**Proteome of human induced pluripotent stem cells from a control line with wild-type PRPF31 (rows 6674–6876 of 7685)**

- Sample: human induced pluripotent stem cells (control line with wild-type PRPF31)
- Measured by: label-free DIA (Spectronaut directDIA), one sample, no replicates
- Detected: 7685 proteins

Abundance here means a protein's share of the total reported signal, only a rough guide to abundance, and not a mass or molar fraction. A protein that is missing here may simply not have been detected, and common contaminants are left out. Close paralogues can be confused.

LysM and putative peptidoglycan-binding domain-containing protein 1 (LYSMD1): 2.7 ppm; Protein FAM8A1 (FAM8A1): 2.7 ppm; Neutral amino acid transporter A (SLC1A4): 2.7 ppm; Zinc finger protein Rlf (RLF): 2.7 ppm; Zinc finger protein 273 (ZNF273): 2.7 ppm; TBC1 domain family member 10A (TBC1D10A): 2.7 ppm; Tetratricopeptide repeat protein 14 (TTC14): 2.7 ppm; Sorting nexin-30 (SNX30): 2.7 ppm.
Fanconi anemia core complex-associated protein 100 (FAAP100): 2.7 ppm; AP-4 complex accessory subunit RUSC1 (RUSC1): 2.7 ppm; Myosin light chain kinase, smooth muscle (MYLK): 2.7 ppm; Hephaestin (HEPH): 2.7 ppm; Kelch-like protein 26 (KLHL26): 2.7 ppm; BLOC-1-related complex subunit 6 (BORCS6): 2.7 ppm; Gem-associated protein 8 (GEMIN8): 2.7 ppm; Signal-induced proliferation-associated protein 1 (SIPA1): 2.7 ppm.
TAF5-like RNA polymerase II p300/CBP-associated factor-associated factor 65 kDa subunit 5L (TAF5L): 2.7 ppm; Olfactomedin-like protein 3 (OLFML3): 2.7 ppm; U2 small nuclear ribonucleoprotein auxiliary factor 35 kDa subunit-related protein 1 (ZRSR2P1/ZRSR2): 2.7 ppm; Alpha-(1,6)-fucosyltransferase (FUT8): 2.7 ppm; Pogo transposable element with KRAB domain (POGK): 2.7 ppm; H(+)/Cl(-) exchange transporter 5 (CLCN5): 2.7 ppm; Leucine-zipper-like transcriptional regulator 1 (LZTR1): 2.7 ppm; Hepatocyte growth factor receptor (MET): 2.7 ppm.
Monocarboxylate transporter 10 (SLC16A10): 2.7 ppm; BCAS3 microtubule associated cell migration factor (BCAS3): 2.7 ppm; Calretinin (CALB2): 2.7 ppm; Biogenesis of lysosome-related organelles complex 1 subunit 4 (BLOC1S4): 2.7 ppm; Zinc finger protein 90 (ZNF90): 2.7 ppm; Forkhead box protein O4 (FOXO4): 2.7 ppm; TBC1 domain family member 2B (TBC1D2B): 2.7 ppm; Plakophilin-4 (PKP4): 2.7 ppm.
Ras-related protein Rab-31 (RAB31): 2.7 ppm; E3 ubiquitin-protein ligase HACE1 (HACE1): 2.7 ppm; G patch domain-containing protein 11 (GPATCH11): 2.7 ppm; Calpain-7 (CAPN7): 2.7 ppm; Ubinuclein-1 (UBN1): 2.6 ppm; Secretory carrier-associated membrane protein 4 (SCAMP4): 2.6 ppm; Cytochrome c oxidase assembly factor 5 (COA5): 2.6 ppm; Neuronal pentraxin-1 (NPTX1): 2.6 ppm.
Methenyltetrahydrofolate synthase domain-containing protein (MTHFSD): 2.6 ppm; DNA repair protein RAD51 homolog 3 (RAD51C): 2.6 ppm; EPM2A-interacting protein 1 (EPM2AIP1): 2.6 ppm; Integrator complex subunit 15 (INTS15): 2.6 ppm; Zinc finger protein 460 (ZNF460): 2.6 ppm; Syntaxin-binding protein 5 (STXBP5): 2.6 ppm; Ferredoxin-2, mitochondrial (FDX2): 2.6 ppm; RAS guanyl-releasing protein 2 (RASGRP2): 2.6 ppm.
AN1-type zinc finger protein 5 (ZFAND5): 2.6 ppm; Arylsulfatase A (ARSA): 2.6 ppm; tRNA-dihydrouridine(16/17) synthase [NAD(P)(+)]-like (DUS1L): 2.6 ppm; Protein EFR3 homolog A (EFR3A): 2.6 ppm; Pleckstrin homology-like domain family A member 1 (PHLDA1): 2.6 ppm; Transcription factor AP-4 (TFAP4): 2.6 ppm; Protein AF-10 (MLLT10): 2.6 ppm; N-chimaerin (CHN1): 2.6 ppm.
Golgi reassembly-stacking protein 1 (GORASP1): 2.6 ppm; Neurabin-2 (PPP1R9B): 2.6 ppm; Zinc finger and BTB domain-containing protein 11 (ZBTB11): 2.6 ppm; Histone RNA hairpin-binding protein (SLBP): 2.6 ppm; Intraflagellar transport protein 122 homolog (IFT122): 2.6 ppm; Little elongation complex subunit 1 (ICE1): 2.6 ppm; Centromere protein P (CENPP): 2.6 ppm; RanBP-type and C3HC4-type zinc finger-containing protein 1 (RBCK1): 2.6 ppm.
Sodium/myo-inositol cotransporter (SLC5A3): 2.6 ppm; Metalloendopeptidase OMA1, mitochondrial (OMA1): 2.6 ppm; Ras-related protein Rab-3A (RAB3A): 2.6 ppm; Trans-3-hydroxy-L-proline dehydratase (L3HYPDH): 2.6 ppm; Antigen peptide transporter 2 (TAP2): 2.6 ppm; Pleckstrin homology domain-containing family O member 1 (PLEKHO1): 2.6 ppm; Protein kish-B (TMEM167B): 2.6 ppm; Uncharacterized protein C15orf39 (C15orf39): 2.6 ppm.
Rho guanine nucleotide exchange factor 26 (ARHGEF26): 2.6 ppm; Nuclear receptor coactivator 7 (NCOA7): 2.6 ppm; Acyl-CoA dehydrogenase family member 10 (ACAD10): 2.6 ppm; Intermembrane lipid transfer protein VPS13B (VPS13B): 2.6 ppm; WD repeat-containing protein 25 (WDR25): 2.6 ppm; TBC domain-containing protein kinase-like protein (TBCK): 2.6 ppm; ATP-dependent RNA helicase DDX19B (DDX19B): 2.6 ppm; UBX domain-containing protein 8 (UBXN8): 2.6 ppm.
Coordinator of PRMT5 and differentiation stimulator (COPRS): 2.6 ppm; Methyltransferase HEMK2 (HEMK2): 2.6 ppm; Cullin-9 (CUL9): 2.6 ppm; TNFAIP3-interacting protein 1 (TNIP1): 2.6 ppm; Phosphatidylinositol 4-phosphate 3-kinase C2 domain-containing subunit beta (PIK3C2B): 2.6 ppm; Histone-lysine N-methyltransferase SETD5 (SETD5): 2.6 ppm; Transmembrane protein 39B (TMEM39B): 2.6 ppm; Centrosomal protein of 85 kDa-like (CEP85L): 2.6 ppm.
Phosphatidylinositol 3,4,5-trisphosphate-dependent Rac exchanger 1 protein (PREX1): 2.6 ppm; Ephrin type-A receptor 4 (EPHA4): 2.6 ppm; Actin remodeling regulator NHS (NHS): 2.6 ppm; Membrane-bound glycerophospholipid O-acyltransferase 2 (MBOAT2): 2.6 ppm; snRNA-activating protein complex subunit 1 (SNAPC1): 2.6 ppm; Bcl2-associated agonist of cell death (BAD): 2.6 ppm; CDAN1-interacting nuclease 1 (CDIN1): 2.6 ppm; Protein AF1q (MLLT11): 2.6 ppm.
Matrix metalloproteinase-25 (MMP25): 2.6 ppm; Neurotensin/neuromedin N (NTS): 2.5 ppm; Tetraspanin-4 (TSPAN4): 2.5 ppm; F-box/WD repeat-containing protein 4 (FBXW4): 2.5 ppm; Protein FAM83G (FAM83G): 2.5 ppm; Guanine nucleotide exchange factor C9orf72 (C9orf72): 2.5 ppm; Next to BRCA1 gene 1 protein (NBR1): 2.5 ppm; Enhancer of polycomb homolog 2 (EPC2): 2.5 ppm.
E3 ubiquitin-protein ligase CBL-C (CBLC): 2.5 ppm; Calcium/calmodulin-dependent protein kinase type 1D (CAMK1D): 2.5 ppm; Fibrillin-3 (FBN3): 2.5 ppm; Programmed cell death protein 7 (PDCD7): 2.5 ppm; Nik-related protein kinase (NRK): 2.5 ppm; DIS3-like exonuclease 1 (DIS3L): 2.5 ppm; Histone acetyltransferase KAT6A (KAT6A): 2.5 ppm; Transcription factor Sp4 (SP4): 2.5 ppm.
Zinc finger protein 724 (ZNF724): 2.5 ppm; Ubiquitin carboxyl-terminal hydrolase MINDY-2 (MINDY2): 2.5 ppm; Breast cancer type 2 susceptibility protein (BRCA2): 2.5 ppm; RCC1 and BTB domain-containing protein 1 (RCBTB1): 2.5 ppm; Divergent protein kinase domain 1B (DIPK1B): 2.5 ppm; Transcription factor Dp-2 (TFDP2): 2.5 ppm; Mediator of RNA polymerase II transcription subunit 13 (MED13): 2.5 ppm; Short transient receptor potential channel 4-associated protein (TRPC4AP): 2.5 ppm.
Polyamine-transporting ATPase 13A3 (ATP13A3): 2.5 ppm; E3 ubiquitin-protein ligase TRIM4 (TRIM4): 2.5 ppm; Trafficking kinesin-binding protein 1 (TRAK1): 2.5 ppm; Zinc finger protein 525 (ZNF525): 2.5 ppm; Protein prune homolog 2 (PRUNE2): 2.5 ppm; Alpha-1-syntrophin (SNTA1): 2.5 ppm; Molybdate-anion transporter (MFSD5): 2.5 ppm; Zinc finger protein 417 (ZNF417/ZNF587): 2.5 ppm.
Refilin-A (RFLNA): 2.5 ppm; Polypeptide N-acetylgalactosaminyltransferase 17 (GALNT17): 2.5 ppm; Centromere protein T (CENPT): 2.5 ppm; Signal peptidase complex subunit 1 (SPCS1): 2.5 ppm; Interferon-induced protein with tetratricopeptide repeats 5 (IFIT5): 2.5 ppm; SS18-like protein 2 (SS18L2): 2.5 ppm; Epidermal growth factor receptor kinase substrate 8-like protein 1 (EPS8L1): 2.5 ppm; Galactocerebrosidase (GALC): 2.5 ppm.
N-acylglucosamine 2-epimerase (RENBP): 2.5 ppm; Intraflagellar transport protein 140 homolog (IFT140): 2.5 ppm; Sphingosine kinase 2 (SPHK2): 2.5 ppm; LIM domain-containing protein ajuba (AJUBA): 2.5 ppm; FERM, ARHGEF and pleckstrin domain-containing protein 2 (FARP2): 2.5 ppm; TRAF3-interacting protein 1 (TRAF3IP1): 2.5 ppm; Palmitoyltransferase ZDHHC12 (ZDHHC12): 2.5 ppm; Protein crumbs homolog 2 (CRB2): 2.5 ppm.
Protein NATD1 (NATD1): 2.5 ppm; FYVE, RhoGEF and PH domain-containing protein 5 (FGD5): 2.5 ppm; Solute carrier family 35 member B1 (SLC35B1): 2.5 ppm; COX assembly mitochondrial protein homolog (CMC1): 2.5 ppm; Zinc finger protein 511 (ZNF511): 2.5 ppm; DnaJ homolog subfamily B member 2 (DNAJB2): 2.5 ppm; General transcription factor IIH subunit 1 (GTF2H1): 2.5 ppm; Thioredoxin-like protein 4B (TXNL4B): 2.5 ppm.
Alpha-synuclein (SNCA): 2.5 ppm; Polyphosphoinositide phosphatase (FIG4): 2.4 ppm; Cytoplasmic dynein 2 intermediate chain 1 (DYNC2I1): 2.4 ppm; F-box/LRR-repeat protein 20 (FBXL20): 2.4 ppm; Actin-related protein 6 (ACTR6): 2.4 ppm; Sodium- and chloride-dependent glycine transporter 1 (SLC6A9): 2.4 ppm; Adipose-secreted signaling protein (ADISSP): 2.4 ppm; Calsyntenin-1 (CLSTN1): 2.4 ppm.
Rap1 GTPase-activating protein 2 (RAP1GAP2): 2.4 ppm; Sterol regulatory element-binding protein 1 (SREBF1): 2.4 ppm; Kinesin-like protein KIF26A (KIF26A): 2.4 ppm; Heat shock factor protein 1 (HSF1): 2.4 ppm; TBC1 domain family member 16 (TBC1D16): 2.4 ppm; MARCKS-related protein (MARCKSL1): 2.4 ppm; Nocturnin (NOCT): 2.4 ppm; E3 ubiquitin-protein ligase COP1 (COP1): 2.4 ppm.
H(+)/Cl(-) exchange transporter 6 (CLCN6): 2.4 ppm; DNA-directed RNA polymerase III subunit RPC8 (POLR3H): 2.4 ppm; Protein HID1 (HID1): 2.4 ppm; Ankyrin repeat domain-containing protein 11 (ANKRD11): 2.4 ppm; Serine/threonine-protein kinase BRSK1 (BRSK1): 2.4 ppm; Ras-related protein Rab-7L1 (RAB29): 2.4 ppm; Phosphatidylinositol 4,5-bisphosphate 3-kinase catalytic subunit beta isoform (PIK3CB): 2.4 ppm; Mediator of RNA polymerase II transcription subunit 28 (MED28): 2.4 ppm.
Solute carrier family 35 member F2 (SLC35F2): 2.4 ppm; Dynein axonemal heavy chain 6 (DNAH6): 2.4 ppm; Shugoshin 2 (SGO2): 2.4 ppm; Probable E3 ubiquitin-protein ligase HECTD4 (HECTD4): 2.4 ppm; tRNA:m(4)X modification enzyme TRM13 homolog (TRMT13): 2.4 ppm; Guanine nucleotide-binding protein subunit alpha-14 (GNA14): 2.4 ppm; DNA excision repair protein ERCC-8 (ERCC8): 2.4 ppm; Serine/threonine-protein kinase 33 (STK33): 2.4 ppm.
Golgin subfamily A member 1 (GOLGA1): 2.4 ppm; Male-specific lethal 1 homolog (MSL1): 2.3 ppm; Dedicator of cytokinesis protein 9 (DOCK9): 2.3 ppm; Rab11 family-interacting protein 4 (RAB11FIP4): 2.3 ppm; Protein KHNYN (KHNYN): 2.3 ppm; Serine/threonine-protein kinase 36 (STK36): 2.3 ppm; EF-hand calcium-binding domain-containing protein 14 (EFCAB14): 2.3 ppm; Serine/threonine-protein kinase MRCK gamma (CDC42BPG): 2.3 ppm.
Nuclear receptor subfamily 2 group C member 1 (NR2C1): 2.3 ppm; WD repeat-containing protein 19 (WDR19): 2.3 ppm; Beta-1,3-glucosyltransferase (B3GLCT): 2.3 ppm; Inositol-trisphosphate 3-kinase C (ITPKC): 2.3 ppm; Rhotekin-2 (RTKN2): 2.3 ppm; Neuromodulin (GAP43): 2.3 ppm; T-cell immunomodulatory protein (ITFG1): 2.3 ppm; Synapsin-3 (SYN3): 2.3 ppm.
Protein mono-ADP-ribosyltransferase PARP14 (PARP14): 2.3 ppm; Leucine-rich repeat and fibronectin type-III domain-containing protein 3 (LRFN3): 2.3 ppm; Homologous-pairing protein 2 homolog (PSMC3IP): 2.3 ppm.